SULT2B1 (Sulfotransferase 2B1) in Homo sapiens

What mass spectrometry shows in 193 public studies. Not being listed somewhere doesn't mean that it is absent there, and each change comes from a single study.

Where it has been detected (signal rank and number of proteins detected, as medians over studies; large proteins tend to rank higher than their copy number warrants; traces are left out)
* organotypic epidermis  #190 of 6700 (1 study)
* stratum corneum  #270 of 3500 (1 study)
* epidermis of skin equivalent  #290 of 3700 (1 study)
* soleus muscle  #380 of 5800 (1 study)
* skin organoid epidermis  #540 of 7100 (1 study)
* esophageal epithelium  #330 of 2500 (1 study)
* gingival crevicular fluid (Homo sapiens with microbial community)  #330 of 2500 (1 study)
* epidermis  #340 of 1900 (3 studies, 230 to 520)
* sperm  #630 of 5000 (5 studies, 550 to 1200)
* bronchial epithelial cells (Homo sapiens with Severe acute respiratory syndrome-related coronavirus)  #670 of 5400 (1 study)
* cervix  #200 of 460 (1 study)
* saliva  #260 of 740 (3 studies, 150 to 450)
* bronchial epithelial cells (Homo sapiens with Severe acute respiratory syndrome coronavirus 2)  #740 of 5400 (1 study)
* amniotic fluid cells  #570 of 2700 (1 study)
* sputum  #500 of 1900 (2 studies, 480 to 510)
* bronchial epithelial cells  #890 of 5500 (1 study)
* skin  #820 of 3600 (8 studies, middle half 360 to 1500)
* mammary epithelial and breast cancer cell lines  #950 of 4300 (1 study)
* OE19 cells  #900 of 3200 (1 study)
* seminal plasma  #460 of 780 (1 study)
* bronchoalveolar lavage fluid  #1100 of 4600 (1 study)
* semen  #720 of 1800 (1 study)
* nasal epithelium ALI culture  #1100 of 4300 (1 study)
* MCF-7 cells  #1200 of 4700 (29 studies, middle half 880 to 2300)
* intermediate monocytes  #1200 of 4100 (1 study)
* nasal epithelium ALI culture (Homo sapiens with Severe acute respiratory syndrome coronavirus 2)  #1200 of 4300 (1 study)
* BT-474 cells  #1400 of 5800 (4 studies, 1000 to 2500)
* oral squamous cell carcinoma  #1300 of 4600 (1 study)
* ocular surface  #780 of 1600 (1 study)
* transplanted colon organoids  #1600 of 6700 (1 study)
* saliva (microbial community with Homo sapiens)  #680 of 1100 (1 study)
* Capan-2 cells  #1000 of 2400 (3 studies, 950 to 1400)
* intestinal epithelial cell monolayers  #1500 of 5500 (1 study)
* tear fluid  #1100 of 2700 (6 studies, 710 to 1300)
* HT-29 cells  #1900 of 8000 (4 studies, 1200 to 2400)
* lung tumor  #1800 of 6800 (2 studies, 990 to 2600)
* BT-20 cells  #1700 of 6000 (2 studies, 810 to 2600)
* A549-hACE2 cells (Homo sapiens with Severe acute respiratory syndrome coronavirus 2)  #1800 of 6700 (1 study)
* air-liquid interface bronchial epithelial cultures (Homo sapiens with Rhinovirus C)  #960 of 1900 (1 study)
* AGS cells  #1600 of 5300 (3 studies, 690 to 2100)
* A549-hACE2 cells  #1800 of 6700 (1 study)
* tumor interstitial fluid  #1100 of 2200 (1 study)
* prostate cancer organoids  #1900 of 7100 (1 study)
* A549 cells (Homo sapiens with Simian adenovirus Y25 with Severe acute respiratory syndrome coronavirus 2)  #1800 of 6400 (1 study)
* esophagus  #1100 of 2100 (5 studies, 430 to 1400)
* T47D cells  #1700 of 4800 (7 studies, 1300 to 3100)
* jejunal mucosa  #2000 of 6400 (1 study)
* HPAF-II cells  #1500 of 3800 (2 studies, 1400 to 1700)
* LS1034 cells  #2200 of 7900 (1 study)
* jejunal enterocytes  #2000 of 6200 (1 study)
* A549 cells  #2100 of 6500 (17 studies, middle half 1700 to 2600)
* MDA-MB-468 cells  #2000 of 6200 (4 studies, 1700 to 3800)
* urine  #1300 of 2300 (3 studies, 510 to 1800)
* H441 cells  #2500 of 7700 (2 studies, 1900 to 3000)
* head and neck squamous cell carcinoma tumor  #2700 of 9200 (1 study)
* NCI-H1568 cells  #2400 of 7200 (1 study)
* A549-ACE2 cells (Homo sapiens with Severe acute respiratory syndrome coronavirus 2)  #2300 of 6000 (2 studies, 2100 to 2400)
* amnion  #1300 of 2100 (1 study)
* colorectal cancer organoids  #2300 of 6200 (3 studies, 1400 to 4100)
* colon organoids  #2600 of 7500 (1 study)
* pancreas  #2300 of 6200 (1 study)
* prostate tumor orthograft (Homo sapiens with Mus musculus)  #1600 of 2700 (1 study)
* RERF-LC-KJ cells  #1800 of 3300 (1 study)
* HCC1937 cells  #2100 of 4100 (1 study)
* DLD-1 cells  #2700 of 6600 (5 studies, 900 to 2700)
* A549-ACE2 cells (Homo sapiens with Severe acute respiratory syndrome-related coronavirus)  #2600 of 5700 (1 study)
* enteroids  #2800 of 6300 (1 study)
* A549-ACE2 cells  #2700 of 6000 (2 studies, 2600 to 2900)
* 1321N1 cells  #3700 of 11000 (1 study)
* OE33 cells  #2200 of 3700 (1 study)
* metastatic pancreatic ductal adenocarcinoma tumor  #3000 of 7000 (1 study)
* AsPC-1 cells  #2700 of 5300 (2 studies, 2200 to 3200)
* colorectal adenoma  #2700 of 5200 (2 studies, 2500 to 2900)
* SW48 cells  #2200 of 3400 (1 study)
* pancreatic duct-like organoids  #2500 of 4200 (1 study)
* ileum  #2300 of 3500 (1 study)
* BT-549 cells  #2900 of 4800 (1 study)
* MCF7 and T47D cells  #3600 of 7400 (1 study)
* colorectal tumor  #4200 of 10000 (1 study)
* liver metastasis  #3600 of 7000 (1 study)
* Panc 10.05 cells  #3200 of 5500 (1 study)
* LNCaP AI cells  #3600 of 6700 (1 study)
* melanoma  #3500 of 6100 (2 studies, 2700 to 4400)
* tonsil  #3200 of 5000 (1 study)
* lung  #4300 of 8800 (3 studies, 2900 to 4700)
* A549 cells (Homo sapiens with Influenza A virus)  #4300 of 8600 (3 studies, 1900 to 5400)
* granulosa cells  #3600 of 5700 (1 study)
* colon goblet cells  #3900 of 6800 (1 study)
* K562 cells  #4100 of 7500 (1 study)
* GP2d cells  #3800 of 6200 (1 study)
* MCF10A cells  #4200 of 7300 (3 studies, 2400 to 4900)
* pancreatic stroma  #3600 of 5300 (1 study)
* LS180 cells  #5300 of 11000 (1 study)
* HCT116 cells  #4600 of 8300 (2 studies, 2500 to 6700)
* patient-derived tumoroids  #4200 of 6600 (1 study)
* NCI-H660 cells  #5100 of 9500 (1 study)
* NCI-H2030 cells  #4600 of 7900 (1 study)
* cardiac organoids  #4300 of 6600 (1 study)
* SW480 cells  #5000 of 8800 (2 studies, 4600 to 5500)
* LNCaP cells  #4300 of 6300 (3 studies, 2400 to 4800)
* jejunal enteroids  #4400 of 6700 (1 study)
* ovarian tumor  #4400 of 6400 (1 study)
* SW1463 cells  #5400 of 8600 (1 study)
* A431 cells  #5400 of 7900 (1 study)
* HEK293 cells  #7300 of 11000 (1 study)
* SK-MEL-28 cells  #7300 of 11000 (1 study)

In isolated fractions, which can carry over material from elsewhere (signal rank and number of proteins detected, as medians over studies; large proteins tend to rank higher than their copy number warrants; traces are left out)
* salivary pellicle, pellicle  #66 of 430 (1 study)
* MCF7 cells, cytosol  #180 of 810 (1 study)
* colorectal cancer organoids, culture medium  #650 of 3700 (1 study)
* seminal plasma, extracellular vesicles  #520 of 2200 (1 study)

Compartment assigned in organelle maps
* cytosol  NCI-H727 cells, CFBE41o- cells

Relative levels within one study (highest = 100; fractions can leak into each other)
* breast cancer cell lines 100, large intestine cancer cell lines 49, esophagus cancer cell lines 42, stomach cancer cell lines 35, down to pleura cancer cell lines 5
* MCF7 cells 100, LCC2 cells 72, HCC1937 cells 60, SK-BR-3 cells 44, down to BT-549 cells 26
* MCF7 cells 100, HCC1419 cells 79, BT-20 cells 76, T47D cells 67, down to SUM149PT cells 27
* SUM185PE cells 100, HCC1937 cells 92, MDA-MB-468 cells 89, MDA-MB-453 cells 42, down to HCC2157 cells 28
* HT-29 cells 100, RKO cells 9, induced pluripotent stem cells 6
* BT-20 cells 100, MCF7 cells 85, T47D cells 34, HCC1937 cells 14, down to MDA-MB-415 cells 3
* MCF7 cells 100, K562 cells 35, NCI-H2030 cells 16, A431 cells 15, down to SK-MEL-147 cells 14
* AsPC-1 cells 100, Panc 10.05 cells 74, SW1990 cells 1

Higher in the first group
* surgically resected breast tissue from patients with triple-negative breast cancer | triple-negative breast tumor vs matched adjacent non-tumor tissue | 2.6× (n=9)
* primary normal human bronchial epithelial cells (NHBE) grown in culture | DZNep vs vehicle, mock-infected | 1.5× (n=6)
* primary normal human bronchial epithelial cells (NHBE) grown in culture | SARS-CoV infection vs mock, both vehicle-treated | 1.5× (n=6)
* human BT474 breast cancer cells | 20 µM E2 vs untreated | 1.7× (n=4)
* colon tissue of patients with metastatic colorectal cancer | primary colorectal carcinoma vs normal adjacent mucosa | 5.1× (n=4)
* differentiated epithelial cells of human colon organoids grown in vitro vs stem cells of human colon organoids grown in vitro | differentiated cells vs stem cells | 1.8× (n=3)
* pan-cytokeratin-positive keratinocytes laser-microdissected from FFPE skin biopsies of people | toxic epidermal necrolysis vs healthy skin | 2.5× (n=5)
* microdissected parenchymal regions of pancreas from pancreatic ductal adenocarcinoma patients | neoplastic parenchyma vs histologically healthy acinar parenchyma | 2.1× (n=9)
* human HT29 colorectal cancer cells | PHD2 and GSTP1 double knockout vs control | 2× (n=3)
* human Huh7 cells | 10 µM DUBTAC A1 (48 h) vs DMSO | 3.9× (n=3)
* human MDA-MB-231 triple-negative breast cancer cells | cisplatin-resistant vs cisplatin-sensitive | 1.9× (n=3)
* human NCI-H1944 lung adenocarcinoma cells | IFN-γ (48 h) vs no IFN-γ, both with negative control siRNA | 1.6× (n=3)
* human PANC-1 pancreatic cancer cells | RMC-7977 (168 h) vs DMSO | 1.9× (n=3)
* human SW1222 colorectal cancer cells | hypoxia vs normoxia, both at pH 6.4 | 2.4× (n=3)

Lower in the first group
* human CHLA-25 Ewing sarcoma cells with doxycycline-inducible EWSR1-ERG shRNA | doxycycline-induced EWSR1-ERG knockdown vs untreated | 1.8× (n=3)
* colon tissue from colorectal cancer patients | colorectal cancer tumor vs adjacent normal tissue | 1.8× (n=45)
* esophageal biopsies from people | active eosinophilic esophagitis vs controls without active disease | 1.8× (n=15)
* esophageal epithelial biopsies from adults | eosinophilic esophagitis vs healthy control | 1.6× (n=10)
* human HCC827 lung adenocarcinoma cells | gefitinib-resistant HCC827/GR vs parental HCC827 | quantified only in HCC827 parental (n=3)
* ileal biopsies from patients with Crohn's disease | ulcer edge vs paired non-involved tissue | 1.7× (n=8)
* human MCF7 breast cancer cells | long-term estrogen-deprived (LTED) vs parental, both serum-starved and unstimulated | 2.7× (n=3)
* human MCF7 breast cancer cells | long-term estrogen-deprived (LTED) cells in their own estrogen-free medium vs parental cells in normal medium | 2.3× (n=3)
* human MCF7 breast cancer cells | long-term estrogen deprivation vs parental regular medium | 2.4× (n=3)
* human RWPE-1 benign prostate epithelial cells | KSFM vs MEM culture medium in RWPE-1 cells | 1.5× (n=3)

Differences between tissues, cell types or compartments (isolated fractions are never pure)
* conditioned medium of human DiFi colorectal cancer cells | exomeres vs extracellular vesicle pellet, 2D culture | quantified only in EV pellet 2D (n=3)
* conditioned medium of human DiFi colorectal cancer cells | supermeres vs extracellular vesicle pellet, 2D culture | quantified only in EV pellet 2D (n=3)
* conditioned medium of human DiFi colorectal cancer cells | supermeres vs extracellular vesicle pellet, 3D culture | quantified only in EV pellet 3D (n=3)
* Homo sapiens | HT-29 cells vs iPSCs | 15× higher (n=3)

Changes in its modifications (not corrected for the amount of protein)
* K139 acetylation (O00204): human JJN3 multiple myeloma cells | KANSL2 knockout vs wild type | 1.8× lower (n=4)